**At3g16850 (Pectin lyase-like superfamily protein) in Arabidopsis thaliana**

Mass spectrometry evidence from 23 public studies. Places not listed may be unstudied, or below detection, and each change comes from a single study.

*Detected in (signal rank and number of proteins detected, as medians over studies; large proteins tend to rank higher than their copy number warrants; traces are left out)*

leaf epidermis; #1100 of 3700 (1 study)
leaf epidermis (Arabidopsis thaliana with Fusarium graminearum); #1200 of 3600 (1 study)
seedling; #2100 of 5400 (7 studies, 1100 to 3000)
leaf; #1600 of 2700 (2 studies, 1400 to 1700)
rosette; #1600 of 2500 (1 study)
whole plant; #2800 of 7700 (2 studies, 2400 to 3300)
cultured cells; #2100 of 3500 (1 study)
shoot; #2900 of 6000 (3 studies, 2200 to 4200)
root; #3200 of 7100 (4 studies, 1500 to 3600)
seed; #3800 of 7800 (1 study)

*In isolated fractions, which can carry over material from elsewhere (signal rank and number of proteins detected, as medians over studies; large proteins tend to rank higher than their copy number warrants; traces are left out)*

leaf apoplast, apoplastic fluid; #170 of 1800 (1 study)
leaf apoplast, apoplastic fluid (Arabidopsis thaliana with Albugo laibachii); #200 of 2000 (1 study)
hypocotyl, cytosol; #260 of 2900 (1 study)
leaf apoplast, apoplastic fluid (Arabidopsis thaliana with Albugo candida); #340 of 2000 (1 study)

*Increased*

Cvi-0 vs Col-0, imbibed seeds, monosomal fraction [seeds of Arabidopsis thaliana accession Cvi-0 vs seeds of Arabidopsis thaliana accession Col-0]: 2.4-fold (n=3)
snap33-1 mutant vs wild type [12-day-old Arabidopsis thaliana seedlings]: 3-fold (n=3)
carbon starvation vs control with carbon [Arabidopsis thaliana Col-0 plants]: 1.9-fold (n=4)
nitrogen starvation vs control with nitrogen, in atg8 nine-gene mutant [Arabidopsis thaliana plants]: 1.6-fold (n=4)

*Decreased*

phosphate vs phosphate-starved [Arabidopsis thaliana suspension cell cultures]: 2.5-fold (n=4)
24 h white light vs 0 h (etiolated) [whole seedlings of Arabidopsis thaliana Col-0 grown 3 days in the dark]: 1.5-fold (n=3)
48 h white light vs 0 h (etiolated) [whole seedlings of Arabidopsis thaliana Col-0 grown 3 days in the dark]: 2.2-fold (n=3)
72 h white light vs 0 h (etiolated) [whole seedlings of Arabidopsis thaliana Col-0 grown 3 days in the dark]: 2.4-fold (n=3)
96 h white light vs 0 h (etiolated) [whole seedlings of Arabidopsis thaliana Col-0 grown 3 days in the dark]: 2.7-fold (n=3)
nitrogen starvation vs control with nitrogen, in atg5 knockout [Arabidopsis thaliana plants]: 1.9-fold (n=4)
carbon starvation vs control with carbon, in atg8 nine-gene mutant [Arabidopsis thaliana plants]: 2-fold (n=4)